# CHMP5 Charged multivesicular body protein 5, Homo sapiens (entries 1 to 272 of 817)

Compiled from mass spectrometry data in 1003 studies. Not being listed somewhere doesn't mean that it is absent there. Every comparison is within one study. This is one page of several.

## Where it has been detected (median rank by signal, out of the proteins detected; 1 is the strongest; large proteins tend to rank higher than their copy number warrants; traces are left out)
  chorionic villus — #120 of 680 (1 study)
  BEAS-2B cells — #300 of 2500 (1 study)
  double-positive cells — #490 of 5800 (1 study)
  neurons — #540 of 5800 (1 study)
  IMR-90 cells — #690 of 7500 (1 study)
  MCF7-TR cells — #300 of 1300 (1 study)
  intestine — #390 of 2200 (1 study)
  skin organoid epidermis — #730 of 7100 (1 study)
  telencephalic organoids — #670 of 5900 (1 study)
  BLM cells — #770 of 7700 (1 study)
  temporal cortex — #660 of 5300 (1 study)
  epidermis of skin equivalent — #570 of 3700 (1 study)
  NCI-H292 cells — #760 of 6000 (1 study)
  exocrine pancreas parenchyma — #760 of 5900 (1 study)
  microglia — #860 of 7200 (1 study)
  MAST109 cells — #970 of 8700 (1 study)
  MDA-MB-436 cells — #430 of 1600 (1 study)
  colorectal cancer organoids — #840 of 6200 (3 studies, 620 to 3100)
  SK-MEL-2 cells — #870 of 6600 (1 study)
  NIH:OVCAR-3 cells — #790 of 4900 (1 study)
  HMEC-1 cells — #660 of 3300 (1 study)
  urine — #410 of 1300 (10 studies, middle half 330 to 590)
  prostate cancer cells — #970 of 7100 (3 studies, 860 to 4500)
  NCI-H1975 cells — #1000 of 7900 (1 study)
  blastocyst — #890 of 5800 (1 study)
  SK-MEL-147 cells — #1100 of 8000 (1 study)
  perirhinal cortex — #840 of 4900 (1 study)
  Mast97 cells — #1100 of 8700 (1 study)
  DAOY cells — #980 of 5900 (2 studies, 790 to 1200)
  blood — #750 of 3400 (1 study)
  hematopoietic stem cells — #780 of 3500 (1 study)
  colon cancer cells — #1100 of 6100 (1 study)
  imBMEP-A cells — #830 of 3500 (1 study)
  intestinal epithelial cell monolayers — #1000 of 5500 (1 study)
  ES-2 cells — #980 of 4800 (1 study)
  SNU-387 cells — #1100 of 6300 (2 studies, 670 to 1600)
  germinal vesicle oocytes — #1100 of 6000 (1 study)
  H441 cells — #1300 of 7600 (3 studies, 1200 to 1300)
  KCNR cells — #1400 of 8700 (1 study)
  choroid plexus organoids — #1200 of 6300 (1 study)
  intestinal organoid monolayers (Homo sapiens with microbial community) — #1200 of 6300 (1 study)
  A375R cells — #1100 of 5600 (1 study)
  COR-L24 cells — #1400 of 8500 (1 study)
  luminal progenitor cells — #1200 of 5800 (1 study)
  iPSC-derived midbrain dopaminergic neurons — #1200 of 6800 (2 studies, 820 to 1700)
  endothelial colony forming cells — #1400 of 8300 (1 study)
  MD55A3 cells — #1300 of 7700 (1 study)
  LPS141 cells — #1300 of 6600 (1 study)
  entorhinal cortex — #1100 of 4800 (1 study)
  A431 cells — #1000 of 4400 (3 studies, 780 to 1500)
  SK-OV-3 cells — #850 of 2900 (5 studies, 250 to 2800)
  Jurkat cells — #1200 of 5600 (19 studies, middle half 880 to 1800)
  Huh7 xenograft tumor (Homo sapiens with Mus musculus) — #1000 of 4400 (1 study)
  midbrain organoids — #1300 of 6300 (1 study)
  Ishikawa cells — #1200 of 5400 (2 studies, 1100 to 1200)
  jejunal enterocytes — #1300 of 6200 (1 study)
  MO3.13 cells — #720 of 2000 (1 study)
  HUVEC-CS cells — #1200 of 5900 (1 study)
  SH-SY5Y cells — #1400 of 7100 (13 studies, middle half 1200 to 2100)
  BeWo b30 cells — #1000 of 4000 (1 study)
  SKOV3-IP1 cells — #1300 of 6300 (1 study)
  NLF cells — #990 of 3600 (1 study)
  A375 cells — #1300 of 5900 (14 studies, middle half 1100 to 1900)
  HMy2.C1R cells — #1500 of 7700 (1 study)
  tear fluid — #920 of 3100 (4 studies, 640 to 1300)
  WPMY-1 cells — #920 of 3100 (1 study)
  PANC-1 and stellate cell co-culture — #780 of 2200 (1 study)
  brain organoids (Homo sapiens with Oropouche virus) — #1200 of 5200 (1 study)
  pleura — #1300 of 5500 (1 study)
  jejunal mucosa — #1400 of 6400 (1 study)
  lymphoma cell lines — #1600 of 9100 (1 study)
  ERα-CALUX cells — #1200 of 4700 (1 study)
  hippocampal graft (Homo sapiens with Mus musculus) — #1500 of 7600 (1 study)
  retinal pigment epithelium — #1500 of 7100 (1 study)
  cartilage chondrocytes — #970 of 3100 (1 study)
  endometrium — #1100 of 4000 (1 study)
  KURAMOCHI cells — #1300 of 5100 (1 study)
  A2780 cells — #1400 of 6100 (4 studies, 590 to 1800)
  head and neck squamous cell carcinoma tumor — #1700 of 9200 (1 study)
  patient-derived tumoroids — #1500 of 6600 (1 study)
  pelvis bone marrow — #1300 of 5500 (1 study)
  22Rv1 cells — #1300 of 5200 (7 studies, 680 to 3100)
  BJ-5ta cells — #1500 of 6400 (1 study)
  SK-MEL-239 cells — #1300 of 4700 (1 study)
  synovial fibroblasts — #1200 of 4100 (2 studies, 270 to 2100)
  HEL cells — #1400 of 5500 (1 study)
  MRC-5 cells — #1300 of 4700 (2 studies, 1100 to 1500)
  glioblastoma cells — #1400 of 5400 (4 studies, 850 to 3100)
  SCC13 cells — #1300 of 4400 (1 study)
  BT40 cells — #1300 of 4600 (1 study)
  MelJuSo cells — #1400 of 5000 (2 studies, 1100 to 1700)
  MRC-5 cells (Homo sapiens with Simian adenovirus Y25 with Severe acute respiratory syndrome coronavirus 2) — #1500 of 5900 (1 study)
  dermal fibroblasts — #1500 of 5800 (6 studies, 540 to 2100)
  astrocytes (Homo sapiens with Severe acute respiratory syndrome coronavirus 2) — #1400 of 5600 (1 study)
  H1299 cells — #1500 of 5900 (2 studies, 970 to 2000)
  mammary epithelial and breast cancer cell lines — #1300 of 4300 (1 study)
  SK-N-BE(2)-C cells — #1300 of 4700 (1 study)
  blood outgrowth endothelial cells — #1800 of 8300 (1 study)
  liver endothelial cells — #1800 of 8400 (1 study)
  IGROV1 cells — #1400 of 5200 (1 study)
  OKF6/TERT1 cells — #1300 of 4100 (1 study)
  mature monocyte-derived dendritic cells — #1200 of 3800 (1 study)
  EBC-1 cells — #1400 of 5000 (2 studies, 1100 to 1700)
  medulloblastoma — #1700 of 7200 (1 study)
  SW620 cells — #1600 of 6500 (3 studies, 1600 to 1800)
  HCC1937 cells — #1300 of 4100 (1 study)
  bone marrow stromal cells — #780 of 1600 (1 study)
  cardiac endothelial cells — #1800 of 8400 (1 study)
  HEK293 Flp-In cells — #1800 of 8400 (1 study)
  1321N1 cells — #2100 of 11000 (1 study)
  iPSC-derived macrophages — #1700 of 7200 (2 studies, 1400 to 2000)
  esophagus — #1400 of 4700 (2 studies, 1300 to 1500)
  hCMEC/D3 cells — #1500 of 5500 (2 studies, 930 to 2100)
  giant cell tumor of bone cells — #1700 of 7000 (1 study)
  occipital cortex — #1300 of 3800 (1 study)
  iPSC-derived cortical neurons — #1500 of 5500 (2 studies, 1200 to 1800)
  mature monocyte-derived dendritic cells (Homo sapiens with human herpesvirus 1) — #1300 of 3800 (1 study)
  iPSC-derived astrocytes (Homo sapiens with JC polyomavirus) — #1800 of 7600 (1 study)
  HUVEC — #1700 of 6500 (5 studies, 1100 to 3000)
  A549 cells (Homo sapiens with Influenza A virus) — #1700 of 7100 (4 studies, 1300 to 3500)
  tumor — #1600 of 6200 (1 study)
  astrocytes (Homo sapiens with Human immunodeficiency virus 1 with Severe acute respiratory syndrome coronavirus 2) — #1500 of 5600 (1 study)
  circulating osteoprogenitor cells — #1100 of 2900 (1 study)
  pancreatic stroma — #1500 of 5300 (1 study)
  SW1463 cells — #1900 of 8600 (1 study)
  nasal epithelium ALI culture — #1400 of 4300 (1 study)
  frontal lobe — #1100 of 3000 (1 study)
  prefrontal cortex — #1900 of 8500 (1 study)
  HFFF2 cells — #1700 of 6700 (1 study)
  HT-1080 cells — #1700 of 6600 (4 studies, 1200 to 4500)
  pancreatic cancer cells — #1700 of 6300 (3 studies, 1500 to 2700)
  jejunal enteroids — #1700 of 6700 (1 study)
  kidney endothelial cells — #2000 of 8500 (1 study)
  articular chondrocytes — #1800 of 7200 (1 study)
  iPSC-derived endothelial cells — #1700 of 6700 (1 study)
  MV4-11 cells — #1700 of 6000 (5 studies, 1400 to 3800)
  brain endothelial cells — #2000 of 8500 (1 study)
  pancreas — #1700 of 6200 (3 studies, 1300 to 3900)
  motor cortex — #1200 of 3000 (1 study)
  aortic endothelial cells — #1700 of 6100 (2 studies)
  NCI-H1650 cells — #1200 of 3300 (1 study)
  iPSC-derived neurons — #1800 of 6800 (6 studies, 980 to 2600)
  THP-1 cells (Homo sapiens with Mycobacterium marinum) — #1200 of 3100 (1 study)
  OPM-2 cells — #1900 of 8100 (1 study)
  OVSAHO cells — #1500 of 5000 (1 study)
  osteosarcoma cells — #1800 of 7100 (1 study)
  MCF-7 cells — #1500 of 5000 (25 studies, middle half 1300 to 1900)
  monocyte-derived mature dendritic cells (Homo sapiens with Human alphaherpesvirus 2) — #1400 of 3900 (1 study)
  lung endothelial cells — #2000 of 8500 (1 study)
  bone marrow mesenchymal stem cells — #1500 of 4400 (2 studies, 800 to 2100)
  SK-N-BE(2) cells — #1800 of 6600 (2 studies, 880 to 2700)
  Hs 578T cells — #1600 of 5600 (2 studies, 1500 to 1800)
  osteoblasts — #1800 of 7100 (1 study)
  SK-MEL-28 cells — #2300 of 11000 (1 study)
  monocyte-derived mature dendritic cells — #1400 of 3900 (1 study)
  293T cells (Homo sapiens with Severe acute respiratory syndrome coronavirus 2) — #1900 of 7600 (1 study)
  Panc-1 cells — #1600 of 5600 (8 studies, middle half 1400 to 1900)
  nasal epithelium ALI culture (Homo sapiens with Severe acute respiratory syndrome coronavirus 2) — #1400 of 4300 (1 study)
  MDA-MB-231 cells — #1500 of 4700 (29 studies, middle half 1300 to 1900)
  bronchoalveolar lavage fluid — #840 of 1400 (2 studies, 460 to 1200)
  monocyte-derived mature dendritic cells (Homo sapiens with Human alphaherpesvirus 1) — #1400 of 3900 (1 study)
  monocytes — #1300 of 3400 (2 studies, 1200 to 1400)
  glioblastoma stem cells — #1300 of 3400 (1 study)
  myotubes — #1300 of 3500 (2 studies, 1200 to 1500)
  parietal cortex — #1400 of 3700 (1 study)
  H292 cells — #920 of 1700 (1 study)
  HEK293T cells — #1700 of 5400 (35 studies, middle half 1300 to 2200)
  neural progenitor cells — #1800 of 6500 (4 studies, 940 to 2800)
  pancreatic stellate cells — #1200 of 2600 (2 studies, 620 to 1700)
  blood platelets — #1400 of 3700 (2 studies, 990 to 1700)
  T-ALL cells — #1900 of 7500 (1 study)
  enteroids — #1800 of 6300 (1 study)
  Caco-2 cells — #1600 of 5200 (5 studies, 1000 to 2800)
  neutrophils — #1200 of 2900 (2 studies, 700 to 1700)
  AC16 cells — #1800 of 6500 (2 studies, 1200 to 2400)
  oral squamous cell carcinoma tissue — #940 of 1700 (1 study)
  LP-1 cells — #2100 of 8100 (1 study)
  BT-549 cells — #1800 of 5900 (4 studies, 1500 to 2100)
  pancreatic tumor — #2100 of 8200 (2 studies, 1500 to 2700)
  Flp-In 293 cells — #2000 of 7700 (1 study)
  foreskin fibroblasts — #2000 of 7200 (1 study)
  THP-1 macrophages — #1400 of 4000 (10 studies, middle half 1100 to 2100)
  bone marrow mesenchymal stromal cells — #1600 of 4800 (2 studies, 1300 to 1900)
  NCI-H1568 cells — #2000 of 7200 (1 study)
  melanoma tumor — #1200 of 2700 (1 study)
  heart left ventricle — #1700 of 5600 (2 studies, 1700 to 1800)
  substantia nigra — #1300 of 3200 (2 studies, 960 to 1700)
  hTERT RPE-1 cells — #2100 of 7800 (2 studies, 1000 to 3100)
  mature monocyte-derived dendritic cells (Homo sapiens with human herpesvirus 2) — #1500 of 3800 (1 study)
  VL-17A cells — #1800 of 6100 (1 study)
  myoblasts (Homo sapiens with Zika virus) — #1400 of 3300 (1 study)
  PC-3 cells — #2000 of 6900 (7 studies, 920 to 3200)
  myoblasts — #1200 of 2700 (2 studies)
  CaOV3 cells — #1700 of 5000 (1 study)
  gastric cancer cell lines — #2100 of 7500 (1 study)
  WM-266-4 cells — #1200 of 2500 (1 study)
  JHOC-5 cells — #1700 of 5100 (1 study)
  LUHMES cells — #1600 of 4700 (2 studies, 1500 to 1800)
  CD4+ T cells — #1700 of 5200 (4 studies, 1300 to 4700)
  K029A cells — #2000 of 6600 (1 study)
  liver sinusoidal endothelial cells — #2000 of 6800 (1 study)
  HPNE cells — #1700 of 4900 (1 study)
  pericytes (Homo sapiens with Human immunodeficiency virus 1 with Severe acute respiratory syndrome coronavirus 2) — #1900 of 6500 (1 study)
  iPSC-derived cardiomyocytes — #1900 of 6100 (6 studies, 1300 to 3400)
  astrocytes — #1700 of 4800 (2 studies, 1600 to 1800)
  LS1034 cells — #2100 of 7900 (1 study)
  trophectoderm stem cells — #1300 of 3000 (1 study)
  pluripotent stem cells — #1800 of 5600 (1 study)
  Ewing sarcoma cells — #2100 of 7300 (1 study)
  B-ALL cells — #1000 of 1800 (1 study)
  NCI-H2030 cells — #1800 of 5600 (2 studies, 1100 to 2600)
  dental pulp stem cells — #1600 of 4400 (1 study)
  A549 cells — #1900 of 6300 (21 studies, middle half 1400 to 2300)
  pericytes (Homo sapiens with Severe acute respiratory syndrome coronavirus 2) — #2000 of 6500 (1 study)
  leukemic stem/progenitor cells — #2200 of 7800 (1 study)
  air-liquid interface bronchial epithelial cultures (Homo sapiens with Rhinovirus C) — #1100 of 1900 (1 study)
  LN-18 cells — #1200 of 2300 (1 study)
  cardiac organoids — #1800 of 5200 (2 studies, 1700 to 1900)
  HT-29 cells — #2100 of 7100 (6 studies, 1300 to 3700)
  cerebral organoids — #1900 of 5700 (8 studies, middle half 1500 to 2200)
  pancreatic ductal adenocarcinoma cells — #940 of 1400 (1 study)
  amygdala — #1000 of 1700 (1 study)
  HEK293 cells — #2000 of 6600 (37 studies, middle half 1600 to 2700)
  A549 cells (Homo sapiens with Influenza B virus) — #1800 of 5300 (1 study)
  lentoid bodies — #2300 of 8700 (1 study)
  mesenchymal stem cells — #2000 of 6300 (3 studies, 1800 to 3100)
  HK-2 cells (Homo sapiens with Severe acute respiratory syndrome coronavirus 2) — #1700 of 4300 (1 study)
  RPE1 cells — #1600 of 3800 (4 studies, 1000 to 3900)
  GSC456 glioblastoma stem cells — #2100 of 7000 (1 study)
  cortical neurons — #1200 of 2200 (1 study)
  cultured cancer cells — #2300 of 8300 (1 study)
  oocytes — #1100 of 1900 (1 study)
  colorectal tumor — #2000 of 6100 (3 studies, 2000 to 2600)
  PSN1 cells — #2400 of 8900 (1 study)
  platelets — #1500 of 3500 (2 studies, 1100 to 1900)
  peripheral blood leukemia cells — #1900 of 5600 (3 studies, 1900 to 2700)
  embryoid bodies — #2200 of 7200 (1 study)
  HFFF2 cells (Homo sapiens with Human betaherpesvirus 5) — #2100 of 6800 (1 study)
  DLD-1 cells — #1700 of 4600 (7 studies, 1500 to 2900)
  K562 cells — #2000 of 6200 (16 studies, middle half 1500 to 2600)
  HAP1 cells — #2200 of 7100 (11 studies, middle half 1800 to 2400)
  dorsolateral prefrontal cortex — #1400 of 2800 (1 study)
  lymphoblastoid cells — #1300 of 2700 (1 study)
  A549-hACE2 cells (Homo sapiens with Severe acute respiratory syndrome coronavirus 2) — #2100 of 6700 (1 study)
  MDA-MB-468 cells — #2100 of 6700 (3 studies, 2100 to 5300)
  A549-hACE2 cells — #2100 of 6700 (1 study)
  pheochromocytoma cells — #1600 of 3600 (1 study)
  induced pluripotent stem cells — #2200 of 7300 (13 studies, middle half 1500 to 2700)
  bone marrow mesenchymal progenitor cells — #1500 of 3500 (1 study)
  iPSC-derived midbrain progenitor cells — #2100 of 6700 (1 study)
  KM12 cells — #1900 of 5500 (2 studies, 1500 to 2400)
  NB4 cells — #1800 of 4900 (2 studies, 1200 to 2500)
  cerebellum — #1500 of 3300 (3 studies, 1500 to 1900)
  bronchial epithelial cells — #1400 of 2700 (2 studies, 720 to 2100)
  LOUCY cells — #1600 of 3600 (1 study)
  hepatic stellate cells — #2100 of 6400 (1 study)
  U2OS cells — #2100 of 5900 (16 studies, middle half 1700 to 2800)
  RKO cells — #2100 of 6100 (6 studies, 1600 to 3100)
  LM3 cells — #2000 of 5300 (1 study)
  BE(2)-C cells — #2000 of 5400 (2 studies, 680 to 3300)
  ARPE-19 cells — #2500 of 8300 (1 study)
  HCT116 cells — #2000 of 5400 (32 studies, middle half 1700 to 2500)
  CD8+ CAR-T cells — #2200 of 6400 (1 study)
  HFFF-TERT fibroblasts (Homo sapiens with Human betaherpesvirus 5) — #2300 of 7000 (2 studies, 1900 to 2600)
  liver metastasis — #2300 of 7000 (1 study)
  HPB-ALL cells — #1500 of 3200 (1 study)
  CA1 region of hippocampus — #2000 of 5300 (1 study)
  NUGC cells — #1300 of 2200 (1 study)
  Patu-T cells — #1400 of 2800 (1 study)
  mobilized peripheral blood CD34+ cells — #2500 of 8300 (1 study)
  SNU-423 cells — #2200 of 6600 (1 study)
  cerebral cortex — #2000 of 5600 (3 studies, 1700 to 3000)